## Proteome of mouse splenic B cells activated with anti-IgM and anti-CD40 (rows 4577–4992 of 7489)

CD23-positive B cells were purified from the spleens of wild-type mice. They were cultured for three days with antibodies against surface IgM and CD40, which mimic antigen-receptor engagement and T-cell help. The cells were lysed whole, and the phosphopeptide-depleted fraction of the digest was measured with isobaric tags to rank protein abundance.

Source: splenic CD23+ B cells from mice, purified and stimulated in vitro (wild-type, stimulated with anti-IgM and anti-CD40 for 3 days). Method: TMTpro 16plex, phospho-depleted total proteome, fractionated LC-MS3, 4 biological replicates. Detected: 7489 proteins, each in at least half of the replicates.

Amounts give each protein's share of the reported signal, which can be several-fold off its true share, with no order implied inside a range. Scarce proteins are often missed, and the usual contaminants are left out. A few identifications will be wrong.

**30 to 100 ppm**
gene,name
1810009N02Rik,Uncharacterized protein
8030462N17Rik,RIKEN cDNA 8030462N17 gene
A630001G21Rik,RIKEN cDNA A630001G21 gene
Abi3,ABI gene family member 3
Acp1,Low molecular weight phosphotyrosine protein phosphatase
Actr1b,Beta-centractin
Adam9,Disintegrin and metalloproteinase domain-containing protein 9
Agl,4-alpha-glucanotransferase
Agpat1,1-acyl-sn-glycerol-3-phosphate acyltransferase
Ak6,Adenylate kinase isoenzyme 6
Alg1,Chitobiosyldiphosphodolichol beta-mannosyltransferase
Alg2,"Alpha-1,3/1,6-mannosyltransferase ALG2"
Alg5,Dolichyl-phosphate beta-glucosyltransferase
Anln,Anillin
Appbp2,Amyloid protein-binding protein 2
Arel1,HECT domain-containing protein
Arhgap10,Rho GTPase-activating protein 10
ARHGAP18,ARHGAP18
Arid5a,AT-rich interactive domain-containing protein 5A
Arl6,ADP-ribosylation factor-like protein 6
Arl6ip1,Uncharacterized protein
Asap2,MKIAA0400 protein
Ascc1,Activating signal cointegrator 1 complex subunit 1
Asns,Asparagine synthetase [glutamine-hydrolyzing]
Aspm,Abnormal spindle-like microcephaly-associated protein homolog
Atp5mg,"ATP synthase F(0) complex subunit g, mitochondrial"
Atp8a1,Phospholipid-transporting ATPase
Atpaf2,ATP synthase mitochondrial F1 complex assembly factor 2
Auh,"Methylglutaconyl-CoA hydratase, mitochondrial"
Axl,Tyrosine-protein kinase receptor UFO
Bag2,BAG family molecular chaperone regulator 2
Bag4,BCL2-associated athanogene 4
Bap1,Ubiquitin carboxyl-terminal hydrolase BAP1
Bcl10,B-cell leukemia/lymphoma 10
Bid,BH3-interacting domain death agonist
Bloc1s1,Biogenesis of lysosome-related organelles complex 1 subunit 1
Braf,Serine/threonine-protein kinase B-raf
Brca2,Breast cancer 2
Brd1,Bromodomain-containing protein 1
Btbd1,BTB (POZ) domain containing 1
Btla,B- and T-lymphocyte attenuator
Cant1,Soluble calcium-activated nucleotidase 1
Casp7,Casp7 protein
Ccdc117,Coiled-coil domain-containing protein 117
Ccdc12,Coiled-coil domain-containing protein 12
Ccdc134,Coiled-coil domain-containing protein 134
Ccdc15,Coiled-coil domain-containing protein 15
Ccdc174,Coiled-coil domain-containing protein 174
Ccdc51,Mitochondrial potassium channel
Ccdc88b,Coiled-coil domain-containing protein 88B
Cchcr1,Alpha-helical coiled-coil rod protein
Ccnc,Cyclin-C
Cenpf,Centromere protein F
Cenpv,Centromere protein V
Chchd6,MICOS complex subunit Mic25
Chd9,Chromodomain-helicase-DNA-binding protein 9
Chmp5,Charged multivesicular body protein 5
Chrac1,Chromatin accessibility complex protein 1
Chst3,Sulfotransferase
Chtop,2500003M10Rik protein
Cirbp,Cold-inducible RNA-binding protein
Clcn5,H(+)/Cl(-) exchange transporter 5
Cln5,"Ceroid-lipofuscinosis, neuronal 5"
Cnot11,CCR4-NOT transcription complex subunit 11
Cnot4,CCR4-NOT transcription complex subunit 4
Coa7,Cytochrome c oxidase assembly factor 7
Cox7a2,"Cytochrome c oxidase subunit 7A2, mitochondrial"
Cox7c,"Cytochrome c oxidase subunit 7C, mitochondrial"
Cpped1,Serine/threonine-protein phosphatase CPPED1
Creb1,cAMP response element binding protein
Ctsa,Carboxypeptidase
Cuta,Protein CutA
Dag1,Alpha-dystroglycan
Dapp1,Uncharacterized protein
Dctpp1,dCTP pyrophosphatase 1
Dennd2d,DENN domain-containing protein 2D
Denr,Density-regulated protein
Desi1,Desumoylating isopeptidase 1
Dgkh,Diacylglycerol kinase eta
Dguok,"Deoxyguanosine kinase, mitochondrial"
Dhx33,ATP-dependent RNA helicase DHX33
Dlgap4,Disks large-associated protein 4
Dna2,DNA replication ATP-dependent helicase/nuclease DNA2
Dnajc16,DnaJ homolog subfamily C member 16
Dnmbp,Dynamin-binding protein
Dnmt3b,DNA (cytosine-5-)-methyltransferase
Dock6,Dedicator of cytokinesis protein 6
Dph6,Diphthine--ammonia ligase
Dph7,Diphthine methyltransferase
Drosha,Rnasen protein
Dsn1,Kinetochore-associated protein DSN1 homolog
Dus1l,tRNA-dihydrouridine(16/17) synthase [NAD(P)(+)]-like
Dxo,Decapping nuclease
Eif1ad,Probable RNA-binding protein EIF1AD
Elf1,ETS-related transcription factor Elf-1
Ell,RNA polymerase II elongation factor ELL
Elp5,Elongator complex protein 5
Emc8,ER membrane protein complex subunit 8
Enpp1,Ectonucleotide pyrophosphatase/phosphodiesterase family member 1
Ero1b,ERO1-like protein beta
Etv6,Uncharacterized protein
Evi2b,Protein EVI2B
Exosc1,Exosome complex component CSL4
Fam120b,Constitutive coactivator of peroxisome proliferator-activated receptor gamma
Fam136a,Protein FAM136A
Fam172a,Cotranscriptional regulator FAM172A
Fam91a1,Skeletal muscle cells re-entry induced
Fbxl3,F-box domain-containing protein
Fbxl8,F-box/LRR-repeat protein 8
Fdft1,Squalene synthase
Ferry3,FERRY endosomal RAB5 effector complex subunit 3
Fhl3,Four and a half LIM domains protein 3
Fiz1,Fiz1 protein
Fpgs,"Folylpolyglutamate synthase, mitochondrial"
Ftsj1,tRNA (cytidine(32)/guanosine(34)-2'-O)-methyltransferase
Fuca1,Tissue alpha-L-fucosidase
Gaa,Lysosomal alpha-glucosidase
Galt,Galactose-1-phosphate uridylyltransferase
Gba2,Non-lysosomal glucosylceramidase
Gclm,GCS light chain
Gen1,Flap endonuclease GEN homolog 1
Gins1,GINS complex subunit 1
Gnpda2,Glucosamine-6-phosphate deaminase 2
Golm1,Golgi membrane protein 1
Gosr1,Golgi SNAP receptor complex member 1
Gosr2,Golgi SNAP receptor complex member 2
Gpat4,Glycerol-3-phosphate acyltransferase 4
Gpn3,GPN-loop GTPase 3
Gpr107,Uncharacterized protein
Gpr108,Protein GPR108
Gpr183,G-protein coupled receptor 183
Gps2,G protein pathway suppressor 2
Gramd3,GRAM domain-containing 3
Gramd4,GRAM domain-containing protein 4
Gstcd,Glutathione S-transferase C-terminal domain-containing protein
Gtse1,G2 and S phase-expressed protein 1
Gvin-ps7,Uncharacterized protein
H1-4,Histone H1.4
H1-5,Histone H1.5
H2-DMa,MHC class II H2-M alpha chain
H2-M3,"Histocompatibility 2, M region locus 3"
H2-Ob,"Histocompatibility 2, O region beta locus"
H6pd,GDH/6PGL endoplasmic bifunctional protein
Hace1,E3 ubiquitin-protein ligase HACE1
Haus2,HAUS augmin-like complex subunit 2
Hccs,Holocytochrome c-type synthase
Hdac8,Histone deacetylase 8
Hexdc,Beta-N-acetylhexosaminidase
Hif1an,Hypoxia-inducible factor 1-alpha inhibitor
Hikeshi,Protein Hikeshi
Hint1,Adenosine 5'-monophosphoramidase HINT1
Hmg20a,High mobility group protein 20A
Hpcal1,Hippocalcin-like protein 1
Ifi30,Gamma-interferon-inducible lysosomal thiol reductase
Ifngr1,Interferon gamma receptor 1
Ifrd2,Interferon-related developmental regulator 2
Il1rap,Interleukin-1 receptor accessory protein
Ing2,Inhibitor of growth protein 2
Ing3,Inhibitor of growth protein
Ipo13,Importin-13
Irak1,Interleukin-1 receptor-associated kinase 1
Itfg1,T-cell immunomodulatory protein
Itm2b,Integral membrane protein 2B
Itprid2,Protein ITPRID2
Itprip,"Inositol 1,4,5-trisphosphate receptor-interacting protein"
Jpt1,Jupiter microtubule associated homolog 1
Kansl2,KAT8 regulatory NSL complex subunit 2
Katna1,Katanin p60 ATPase-containing subunit A1
Kctd9,BTB/POZ domain-containing protein KCTD9
Kif18b,Kinesin-like protein KIF18B
Klhl11,Kelch-like 11 (Drosophila)
Klhl25,Kelch-like protein 25
Klhl7,Kelch-like protein 7
Kras,Uncharacterized protein
Kxd1,60S ribosomal protein L40
L3mbtl3,Lethal(3)malignant brain tumor-like protein 3
Lamtor5,Ragulator complex protein LAMTOR5
Ldb1,LIM domain-binding protein 1
Ldlr,Low-density lipoprotein receptor
Lias,"Lipoyl synthase, mitochondrial"
Llgl1,Lethal(2) giant larvae protein homolog 1
Lmf2,Lipase maturation factor 2
Lmtk2,Serine/threonine-protein kinase LMTK2
Lrsam1,E3 ubiquitin-protein ligase LRSAM1
Lsm14a,Protein LSM14 homolog A
Macrod1,ADP-ribose glycohydrolase MACROD1
Map1lc3b,Microtubule-associated proteins 1A/1B light chain 3B
Map7d1,MAP7 domain-containing protein 1
Mcee,"Methylmalonyl-CoA epimerase, mitochondrial"
Mcl1,Induced myeloid leukemia cell differentiation protein Mcl-1 homolog
Mcrip1,Mapk-regulated corepressor-interacting protein 1
Med4,Mediator of RNA polymerase II transcription subunit 4
Melk,Maternal embryonic leucine zipper kinase
Mettl18,Histidine protein methyltransferase 1 homolog
Mettl2,tRNA N(3)-cytidine methyltransferase METTL2
Mfsd10,Major facilitator superfamily domain-containing protein 10
Mgat2,"Alpha-1,6-mannosyl-glycoprotein 2-beta-N-acetylglucosaminyltransferase"
Mical3,F-actin monooxygenase
Mier3,Mesoderm induction early response protein 3
Mink1,Misshapen-like kinase 1
Mlxip,MLX-interacting protein
Mocs1,Molybdenum cofactor biosynthesis protein 1
Morf4l2,Mortality factor 4-like protein 2
Mphosph6,M-phase phosphoprotein 6
Mprip,Myosin phosphatase Rho-interacting protein
Mrpl17,Large ribosomal subunit protein bL17m
Mrpl2,"39S ribosomal protein L2, mitochondrial"
Mrpl4,Large ribosomal subunit protein uL4m
Mrpl41,Large ribosomal subunit protein mL41
Mrpl9,"39S ribosomal protein L9, mitochondrial"
Mrps10,Small ribosomal subunit protein uS10m
Mrps18c,Small ribosomal subunit protein bS18m
Mthfs,5-formyltetrahydrofolate cyclo-ligase
Mtmr9,Myotubularin-related protein 9
Mto1,"5-taurinomethyluridine-[tRNA] synthase subunit MTO1, mitochondrial"
Mycbp,c-Myc-binding protein
Naa12,"N(alpha)-acetyltransferase 12, NatA catalytic subunit"
Naa40,N-alpha-acetyltransferase 40
Nabp2,SOSS complex subunit B1
Nacc1,Nucleus accumbens-associated protein 1
Nat9,Alpha/beta-tubulin-N-acetyltransferase 9
Ncoa5,Nuclear receptor coactivator 5
Ndufa4,Cytochrome c oxidase subunit NDUFA4
Ndufaf6,"NADH dehydrogenase (ubiquinone) complex I, assembly factor 6"
Ndufb3,Complex I-B12
Ndufb8,"NADH dehydrogenase [ubiquinone] 1 beta subcomplex subunit 8, mitochondrial"
Ndufb9,NADH dehydrogenase [ubiquinone] 1 beta subcomplex subunit 9
Ndufs6,"NADH dehydrogenase [ubiquinone] iron-sulfur protein 6, mitochondrial"
Ndufs8,"NADH dehydrogenase [ubiquinone] iron-sulfur protein 8, mitochondrial"
Neil1,Endonuclease 8-like 1
Nenf,Neudesin
Nfkbib,IkBb1
Nkap,NF-kappa-B-activating protein
Nme7,Nucleoside diphosphate kinase homolog 7
Nol7,U3 small nucleolar RNA-associated protein NOL7
Nop16,Nucleolar protein 16
Nprl3,GATOR complex protein NPRL3
Nsl1,Kinetochore-associated protein NSL1 homolog
Numb,Protein numb homolog
Nup43,Nucleoporin Nup43
Nutf2,Nuclear transport factor 2
Nxn,Nucleoredoxin
Oas3,2'-5'-oligoadenylate synthase 3
Ogfod1,Prolyl 3-hydroxylase OGFOD1
Pabir1,P2R1A-PPP2R2A-interacting phosphatase regulator 1
Paip2,Polyadenylate-binding protein-interacting protein 2
Paox,Peroxisomal N(1)-acetyl-spermine/spermidine oxidase
Papolg,Poly(A) polymerase gamma
Pbxip1,Pre-B-cell leukemia transcription factor-interacting protein 1
Pctp,Phosphatidylcholine transfer protein
Pdf,"Peptide deformylase, mitochondrial"
Pecr,Peroxisomal trans-2-enoyl-CoA reductase
Pex19,Peroxisomal biogenesis factor 19
Phc1,Polyhomeotic-like protein 1
Phf12,PHD finger protein 12
Phka2,"Phosphorylase b kinase regulatory subunit alpha, liver isoform"
Phpt1,14 kDa phosphohistidine phosphatase
Pih1d1,PIH1 domain-containing protein 1
Pkig,cAMP-dependent protein kinase inhibitor gamma
Plbd2,Putative phospholipase B-like 2
Plekhm2,Pleckstrin homology domain-containing family M member 2
Plekho1,Pleckstrin homology domain-containing family O member 1
Polm,DNA-directed DNA/RNA polymerase mu
Polr1d,DNA-directed RNA polymerases I and III subunit RPAC2
Polr2d,DNA-directed RNA polymerase II subunit RPB4
Polr3d,DNA-directed RNA polymerase III subunit RPC4
Polrmt,DNA-directed RNA polymerase
Ppm1d,PPM-type phosphatase domain-containing protein
Ppp1cb,Serine/threonine-protein phosphatase PP1-beta catalytic subunit
Prdm10,PR domain zinc finger protein 10
Prdx4,Peroxiredoxin-4
Prkcq,Protein kinase C
Proser1,Proline and serine-rich protein 1
Prr14l,Proline-rich 14-like
Prxl2b,Prostamide/prostaglandin F synthase
Psen2,Presenilin
Ptprcap,Protein tyrosine phosphatase receptor type C-associated protein
Pygl,"Glycogen phosphorylase, liver form"
Q8R5H5,BRMS1
Q91WE4,UPF0729 protein C18orf32 homolog
Q922M7,Ashwin
Q9CQ90,Uncharacterized protein C9orf85 homolog
Qsox2,Sulfhydryl oxidase 2
Qtrt1,Queuine tRNA-ribosyltransferase catalytic subunit 1
Rab1b,Ras-related protein Rab-1B
Rac1,Uncharacterized protein
Rad51b,DNA repair protein RAD51 homolog 2
Rasa4,Ras GTPase-activating protein 4
Rbbp9,Retinoblastoma binding protein 9
Rhot1,Mitochondrial Rho GTPase 1
Rlf,Rearranged L-myc fusion sequence
Rnf115,RING-type domain-containing protein
Rnf34,E3 ubiquitin-protein ligase RNF34
Rnps1,RNA-binding protein with serine-rich domain 1
Rp9,Retinitis pigmentosa 9 (Human)
Rpe,Ribulose-phosphate 3-epimerase
Rpf1,Ribosome production factor 1
Rpf2,Ribosome production factor 2 homolog
Rpl22l1,Ribosomal protein eL22-like 1
Rpp21,Ribonuclease P protein subunit p21
Rpp25l,Ribonuclease P protein subunit p25-like protein
Rpp38,Ribonuclease P protein subunit p38
Rprd1a,Regulation of nuclear pre-mRNA domain-containing protein 1A
Rps6kb2,Ribosomal protein S6 kinase beta-2
Rrm2b,Ribonucleoside-diphosphate reductase subunit M2 B
Rrp15,RRP15-like protein
Rwdd4,RWD domain-containing protein 4
Scai,Protein SCAI
Scnm1,Sodium channel modifier 1
Sec11a,Signal peptidase complex catalytic subunit SEC11
Sec24a,Protein transport protein Sec24A
Selenow,Selenoprotein W
Septin10,Septin-10
Sh2b1,SH2B adapter protein 1
Sh3pxd2a,SH3 and PX domain-containing protein 2A
Sh3rf1,E3 ubiquitin-protein ligase SH3RF1
Sharpin,Sharpin
Ska2,SKA complex subunit 2
Slamf7,SLAM family member 7
Slc15a4,Solute carrier family 15 member 4
Slc25a10,Mitochondrial dicarboxylate carrier
Slc25a4,ADP/ATP translocase
Slc39a14,Metal cation symporter ZIP14
Slc7a1,AA_permease_C domain-containing protein
Slc7a6,Y+L amino acid transporter 2
Slfn9,Schlafen family member 9
Slx4,Structure-specific endonuclease subunit SLX4
Smad4,Mothers against decapentaplegic homolog
Smap,Small acidic protein
Snip1,Smad nuclear-interacting protein 1
Snrnp35,U1 snRNP-binding protein homolog
Snx19,Sorting nexin-19
Sorbs1,C-Cbl associated protein
Srfbp1,Serum response factor-binding protein 1
Srp14,Signal recognition particle 14 kDa protein
Srsf10,RRM domain-containing protein
Srsf7,Serine/arginine-rich-splicing factor 7
St3gal1,"CMP-N-acetylneuraminate-beta-galactosamide-alpha-2,3-sialyltransferase 1"
Stambp,MPN domain-containing protein
Steep1,STING ER exit protein
Stk17b,Serine/threonine-protein kinase 17B
Stk39,STE20/SPS1-related proline-alanine-rich protein kinase
Stx4,Syntaxin-4
Sumo3,Small ubiquitin-related modifier 3
Syf2,Pre-mRNA-splicing factor SYF2
Tango2,Transport and Golgi organization 2 homolog
Tapbpl,Tapasin-related protein
Tapt1,Transmembrane anterior posterior transformation protein 1
Tarbp2,RISC-loading complex subunit TARBP2
Tasor2,Protein TASOR 2
Tbc1d23,TBC1 domain family member 23
Tbc1d25,TBC1 domain family member 25
Tbc1d7,TBC1 domain family member 7
Tbl2,Transducin beta-like protein 2
Tbp,TATA-box-binding protein
Tcf25,Ribosome quality control complex subunit TCF25
Tep1,Telomerase protein component 1
Terf1,Telomeric repeat-binding factor
Them6,Protein THEM6
Thoc7,THO complex subunit 7 homolog
Tia1,Cytotoxic granule associated RNA binding protein TIA1
Ticam2,TIR domain-containing adapter molecule 2
Timm13,Mitochondrial import inner membrane translocase subunit Tim13
Timm23,Mitochondrial import inner membrane translocase subunit TIM23
Tiprl,TIP41-like protein
Tjap1,Tight junction-associated protein 1
Tmco6,Transmembrane and coiled-coil domain-containing protein 6
Tmed5,Transmembrane emp24 domain-containing protein 5
Tmed7,Transmembrane p24-trafficking protein 7
Tmed8,Protein TMED8
Tmem14c,Transmembrane protein 14C
Tmem263,Transmembrane protein 263
Tmem43,Transmembrane protein 43
Tmem87a,Transmembrane protein 87A
Top1mt,DNA topoisomerase I
Top3a,DNA topoisomerase 3-alpha
Trappc13,Trafficking protein particle complex subunit 13
Trappc14,Trafficking protein particle complex subunit 14
Trappc5,Trafficking protein particle complex subunit 5
Trim26,Tripartite motif-containing protein 26
Trir,Telomerase RNA component interacting RNase
Trmt11,tRNA (guanine(10)-N2)-methyltransferase homolog
Tsc22d4,TSC22 domain family protein 4
Ttyh3,Protein tweety homolog 3
Tubb2b,Tubulin beta-2B chain
Txn2,"Thioredoxin, mitochondrial"
Txndc11,Uncharacterized protein
Txndc12,Thioredoxin domain-containing protein 12
Txnip,Thioredoxin-interacting protein
Txnl4b,Thioredoxin-like protein 4B
Tyw3,tRNA wybutosine-synthesizing protein 3 homolog
Uap1,UDP-N-acetylhexosamine pyrophosphorylase
Ube2d2,Ubiquitin-conjugating enzyme E2 D2
Ube2g1,Ubiquitin-conjugating enzyme E2 G1
Ube3b,Ubiquitin-protein ligase E3B
Uchl1,Ubiquitin carboxyl-terminal hydrolase isozyme L1
Uck1,Uridine-cytidine kinase 1
Unc119,Protein unc-119 homolog A
Uprt,Uracil phosphoribosyltransferase homolog
Vgll4,Uncharacterized protein
Vhl,von Hippel-Lindau disease tumor suppressor
Vkorc1l1,Vitamin K epoxide reductase complex subunit 1-like protein 1
Vps72,Vacuolar protein sorting-associated protein 72 homolog
Wdr62,WD repeat-containing protein 62
Wipi2,WD repeat domain phosphoinositide-interacting protein 2
Yaf2,YY1-associated factor 2
Yeats4,YEATS domain-containing protein 4
Zbtb14,Zinc finger and BTB domain-containing protein 14
Zbtb7a,Zinc finger and BTB domain-containing protein 7A
Zcchc2,Zinc finger CCHC domain-containing protein 2
Zfp280b,Zinc finger protein 280B
Zfp407,Zinc finger protein 407
Zfp869,Uncharacterized protein
Zhx3,Zinc fingers and homeoboxes 3
Znf512,Zinc finger protein 512
Znhit6,Box C/D snoRNA protein 1